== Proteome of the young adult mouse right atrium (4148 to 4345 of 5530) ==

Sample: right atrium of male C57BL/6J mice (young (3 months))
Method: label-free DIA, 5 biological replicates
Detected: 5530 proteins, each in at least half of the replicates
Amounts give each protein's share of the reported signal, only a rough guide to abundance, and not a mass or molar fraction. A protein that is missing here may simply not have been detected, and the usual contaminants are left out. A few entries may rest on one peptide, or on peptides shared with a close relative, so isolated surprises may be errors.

symbol,description,amount (ppm),found_in
Ythdf2,YTH domain-containing family protein 2,4.6,5/5
Nup210,Nuclear pore membrane glycoprotein 210,4.6,5/5
Rps6kb1,Ribosomal protein S6 kinase beta-1,4.6,4/5
Wdr37,WD repeat-containing protein 37,4.6,5/5
Dhrs13,Dehydrogenase/reductase SDR family member 13,4.6,5/5
Nat10,RNA cytidine acetyltransferase,4.6,5/5
Pef1,Peflin,4.6,5/5
Dnajc9,DnaJ homolog subfamily C member 9,4.6,5/5
Trappc10,Trafficking protein particle complex subunit 10,4.6,5/5
Ddi2,Protein DDI1 homolog 2,4.6,5/5
Smarcal1,SWI/SNF-related matrix-associated actin-dependent regulator of chromatin subfamily A-like protein 1,4.6,5/5
Gtf3c5,General transcription factor 3C polypeptide 5,4.6,5/5
Abhd18,Protein ABHD18,4.6,5/5
Toe1,Target of EGR1 protein 1,4.6,5/5
Dus3l,tRNA-dihydrouridine(47) synthase [NAD(P)(+)]-like,4.6,5/5
Cpe,Carboxypeptidase E,4.6,4/5
Spast,Spastin,4.6,5/5
Gabarapl2,Gamma-aminobutyric acid receptor-associated protein-like 2,4.6,5/5
Sf3a3,Splicing factor 3A subunit 3,4.6,4/5
Zdhhc17,Palmitoyltransferase ZDHHC17,4.6,5/5
Pdgfra,Platelet-derived growth factor receptor alpha,4.6,5/5
Clptm1l,Lipid scramblase CLPTM1L,4.6,5/5
Myoc,Myocilin,4.6,5/5
Trappc2l,Trafficking protein particle complex subunit 2-like protein,4.6,5/5
Anapc7,Anaphase-promoting complex subunit 7,4.6,4/5
Myo3b,Myosin-IIIb,4.6,3/5
Stat5b,Signal transducer and activator of transcription 5B,4.6,5/5
Enpp3,Ectonucleotide pyrophosphatase/phosphodiesterase family member 3,4.6,5/5
Iap,IgE-binding protein,4.6,5/5
Pde5a,"cGMP-specific 3',5'-cyclic phosphodiesterase",4.6,5/5
Itga9,Integrin alpha-9,4.5,5/5
Pptc7,Protein phosphatase PTC7 homolog,4.5,5/5
Cdc42se1,CDC42 small effector protein 1,4.5,4/5
Cln5,Bis(monoacylglycero)phosphate synthase CLN5,4.5,5/5
Hspa13,Heat shock 70 kDa protein 13,4.5,4/5
Wdr82,WD repeat-containing protein 82,4.5,5/5
Gigyf1,GRB10-interacting GYF protein 1,4.5,4/5
Aqp7,Aquaporin-7,4.5,5/5
Agap3,"Arf-GAP with GTPase, ANK repeat and PH domain-containing protein 3",4.5,5/5
Letmd1,LETM1 domain-containing protein 1,4.5,5/5
Tmem106b,Transmembrane protein 106B,4.5,5/5
Rps26,Small ribosomal subunit protein eS26,4.5,5/5
Smndc1,Survival of motor neuron-related-splicing factor 30,4.5,5/5
Myo1e,Unconventional myosin-Ie,4.5,5/5
Dbr1,Lariat debranching enzyme,4.5,5/5
Ifi204,Interferon-activable protein 204,4.5,5/5
Zfyve1,Zinc finger FYVE domain-containing protein 1,4.5,5/5
Lifr,Leukemia inhibitory factor receptor,4.5,5/5
Cdc42bpa,Serine/threonine-protein kinase MRCK alpha,4.5,5/5
Armcx3,Armadillo repeat-containing X-linked protein 3,4.5,5/5
Pds5a,Sister chromatid cohesion protein PDS5 homolog A,4.5,5/5
Pusl1,tRNA pseudouridine synthase-like 1,4.5,5/5
Bche,Cholinesterase,4.5,5/5
Tmem94,Transmembrane protein 94,4.5,4/5
Bscl2,Seipin,4.5,3/5
Rgl2,Ral guanine nucleotide dissociation stimulator-like 2,4.5,5/5
Ampd2,AMP deaminase 2,4.5,5/5
Prmt3,Protein arginine N-methyltransferase 3,4.5,5/5
Llgl1,Lethal(2) giant larvae protein homolog 1,4.5,5/5
Ddx18,ATP-dependent RNA helicase DDX18,4.5,4/5
Fhip2a,FHF complex subunit HOOK interacting protein 2A,4.5,4/5
Snrpa,U1 small nuclear ribonucleoprotein A,4.5,3/5
Acan,Aggrecan core protein,4.4,5/5
Angel2,Protein angel homolog 2,4.4,5/5
Mtmr9,Myotubularin-related protein 9,4.4,5/5
Hmgn3,High mobility group nucleosome-binding domain-containing protein 3,4.4,5/5
Gdpgp1,GDP-D-glucose phosphorylase 1,4.4,5/5
Pgap4,GPI-N-acetylgalactosamine transferase PGAP4,4.4,5/5
Trak1,Trafficking kinesin-binding protein 1,4.4,5/5
Golim4,Golgi integral membrane protein 4,4.4,5/5
Parg,Poly(ADP-ribose) glycohydrolase,4.4,5/5
Adam17,Disintegrin and metalloproteinase domain-containing protein 17,4.4,5/5
Igfals,Insulin-like growth factor-binding protein complex acid labile subunit,4.4,5/5
Palm,Paralemmin-1,4.4,4/5
Ints11,Integrator complex subunit 11,4.4,5/5
Pde8a,"High affinity cAMP-specific and IBMX-insensitive 3',5'-cyclic phosphodiesterase 8A",4.4,5/5
Fkbp1a,Peptidyl-prolyl cis-trans isomerase FKBP1A,4.4,5/5
Taf9b,Transcription initiation factor TFIID subunit 9B,4.4,5/5
Cpne2,Copine-2,4.4,5/5
Gimap1,GTPase IMAP family member 1,4.4,5/5
Vat1l,Synaptic vesicle membrane protein VAT-1 homolog-like,4.4,5/5
Ramac,RNA guanine-N7 methyltransferase activating subunit,4.4,4/5
Setd6,N-lysine methyltransferase SETD6,4.4,5/5
Nos1ap,Carboxyl-terminal PDZ ligand of neuronal nitric oxide synthase protein,4.4,5/5
Dnttip1,Deoxynucleotidyltransferase terminal-interacting protein 1,4.4,4/5
Plcl1,Inactive phospholipase C-like protein 1,4.4,4/5
Coro2b,Coronin-2B,4.4,3/5
Eps15l1,Epidermal growth factor receptor substrate 15-like 1,4.3,5/5
Eif2d,Eukaryotic translation initiation factor 2D,4.3,5/5
Rasgrp2,RAS guanyl-releasing protein 2,4.3,5/5
Stradb,STE20-related kinase adapter protein beta,4.3,5/5
L1cam,Neural cell adhesion molecule L1,4.3,5/5
Rap1gap2,Rap1 GTPase-activating protein 2,4.3,5/5
Prr14,Proline-rich protein 14,4.3,5/5
Ifit3,Interferon-induced protein with tetratricopeptide repeats 3,4.3,5/5
Specc1l,Cytospin-A,4.3,4/5
Dgka,Diacylglycerol kinase alpha,4.3,4/5
Nckap1l,Nck-associated protein 1-like,4.3,5/5
Tubgcp2,Gamma-tubulin complex component 2,4.3,5/5
Pelp1,"Proline-, glutamic acid- and leucine-rich protein 1",4.3,5/5
Dvl3,Segment polarity protein dishevelled homolog DVL-3,4.3,5/5
Gnaz,Guanine nucleotide-binding protein G(z) subunit alpha,4.3,4/5
Ano6,Anoctamin-6,4.3,5/5
Fv1,Friend virus susceptibility protein 1,4.3,5/5
Nectin2,Nectin-2,4.3,3/5
Mix23,Protein MIX23,4.3,5/5
Tmem63a,Mechanosensitive cation channel TMEM63A,4.3,5/5
Sec61a2,Protein transport protein Sec61 subunit alpha isoform 2,4.3,4/5
Odr4,Protein odr-4 homolog,4.3,5/5
Retreg3,Reticulophagy regulator 3,4.3,5/5
Rbfa,"Putative ribosome-binding factor A, mitochondrial",4.3,5/5
Rela,Transcription factor p65,4.3,5/5
Ppip5k1,Inositol hexakisphosphate and diphosphoinositol-pentakisphosphate kinase 1,4.3,5/5
Pitpnm1,Membrane-associated phosphatidylinositol transfer protein 1,4.3,5/5
Fyb1,FYN-binding protein 1,4.3,5/5
Glrx,Glutaredoxin-1,4.3,3/5
Sesn1,Sestrin-1,4.3,4/5
Smpd3,Sphingomyelin phosphodiesterase 3,4.3,5/5
Pdcd6,Programmed cell death protein 6,4.3,5/5
Arhgef10l,Rho guanine nucleotide exchange factor 10-like protein,4.3,5/5
Tmem51,Transmembrane protein 51,4.2,4/5
Pcbp3,Poly(rC)-binding protein 3,4.2,4/5
Htt,Huntingtin,4.2,5/5
Fbxo3,F-box only protein 3,4.2,4/5
Tm2d2,TM2 domain-containing protein 2,4.2,4/5
Ralgapa1,Ral GTPase-activating protein subunit alpha-1,4.2,5/5
Tor1a,Torsin-1A,4.2,5/5
Atg101,Autophagy-related protein 101,4.2,5/5
Eepd1,Endonuclease/exonuclease/phosphatase family domain-containing protein 1,4.2,5/5
Loxl3,Lysyl oxidase homolog 3,4.2,5/5
Dclk1,Serine/threonine-protein kinase DCLK1,4.2,5/5
Arhgap29,Rho GTPase-activating protein 29,4.2,5/5
Rtf1,RNA polymerase-associated protein RTF1 homolog,4.2,5/5
Snx24,Sorting nexin-24,4.2,5/5
Acsm5,"Acyl-coenzyme A synthetase ACSM5, mitochondrial",4.2,5/5
Ralbp1,RalA-binding protein 1,4.2,4/5
Impdh1,Inosine-5'-monophosphate dehydrogenase 1,4.2,5/5
Uprt,Uracil phosphoribosyltransferase homolog,4.2,5/5
Ifih1,Interferon-induced helicase C domain-containing protein 1,4.2,5/5
Ptpn3,Tyrosine-protein phosphatase non-receptor type 3,4.2,5/5
Atxn10,Ataxin-10,4.2,5/5
Rab29,Ras-related protein Rab-7L1,4.2,5/5
Xrcc5,X-ray repair cross-complementing protein 5,4.2,5/5
Arhgap21,Rho GTPase-activating protein 21,4.2,5/5
Lrch3,DISP complex protein LRCH3,4.2,5/5
Abca8b,ABC-type organic anion transporter ABCA8B,4.2,5/5
Pxn,Paxillin,4.2,5/5
Cybb,NADPH oxidase 2,4.2,5/5
Osbpl6,Oxysterol-binding protein-related protein 6,4.2,5/5
Coq8b,"Atypical kinase COQ8B, mitochondrial",4.2,5/5
Cnot3,CCR4-NOT transcription complex subunit 3,4.2,5/5
Carmil1,F-actin-uncapping protein LRRC16A,4.1,5/5
Tmod2,Tropomodulin-2,4.1,5/5
Srd5a3,Polyprenal reductase,4.1,5/5
Tfeb,Transcription factor EB,4.1,4/5
Tom1,Target of Myb1 membrane trafficking protein,4.1,5/5
Enpp6,Glycerophosphocholine cholinephosphodiesterase ENPP6,4.1,5/5
Sulf2,Extracellular sulfatase Sulf-2,4.1,5/5
Sfrp1,Secreted frizzled-related protein 1,4.1,5/5
Sec23b,Protein transport protein Sec23B,4.1,5/5
Sptlc2,Serine palmitoyltransferase 2,4.1,5/5
Sepsecs,O-phosphoseryl-tRNA(Sec) selenium transferase,4.1,4/5
Tbl3,Transducin beta-like protein 3,4.1,4/5
Mrps18c,Small ribosomal subunit protein bS18m,4.1,4/5
Csdc2,Cold shock domain-containing protein C2,4.1,5/5
Nt5m,"5'(3')-deoxyribonucleotidase, mitochondrial",4.1,5/5
Rbm28,RNA-binding protein 28,4.1,5/5
Fut8,"Alpha-(1,6)-fucosyltransferase",4.1,4/5
Szrd1,SUZ RNA-binding domain-containing,4.1,5/5
Rrp9,U3 small nucleolar RNA-interacting protein 2,4.1,3/5
Sorcs2,VPS10 domain-containing receptor SorCS2,4.1,5/5
Tie1,Tyrosine-protein kinase receptor Tie-1,4.1,5/5
Rfc4,Replication factor C subunit 4,4.1,5/5
Apob,Apolipoprotein B-100,4.1,5/5
Washc2,WASH complex subunit 2,4.1,5/5
Fam3a,Protein FAM3A,4.1,4/5
Sdsl,Serine dehydratase-like,4.1,4/5
Tmcc1,Transmembrane and coiled-coil domains protein 1,4.1,5/5
Akap9,A-kinase anchor protein 9,4.1,5/5
Urgcp,Up-regulator of cell proliferation,4.1,5/5
Peak1,Inactive tyrosine-protein kinase PEAK1,4.1,5/5
Pak1ip1,p21-activated protein kinase-interacting protein 1,4.1,5/5
Igf2bp2,Insulin-like growth factor 2 mRNA-binding protein 2,4.1,4/5
Sfxn5,Sideroflexin-5,4.1,5/5
Sqstm1,Sequestosome-1,4.1,4/5
Stk3,Serine/threonine-protein kinase 3,4.1,5/5
Sh2b1,SH2B adapter protein 1,4,5/5
Zfyve27,Protrudin,4,5/5
Luzp1,Leucine zipper protein 1,4,5/5
Snrk,SNF-related serine/threonine-protein kinase,4,5/5
Ssh3,Protein phosphatase Slingshot homolog 3,4,5/5
Znfx1,NFX1-type zinc finger-containing protein 1,4,5/5
Il16,Pro-interleukin-16,4,4/5
Sema7a,Semaphorin-7A,4,5/5
Fam210b,"Protein FAM210B, mitochondrial",4,4/5
Bysl,Bystin,4,5/5
Sarg,Specifically androgen-regulated gene protein,4,5/5
Plxnd1,Plexin-D1,4,5/5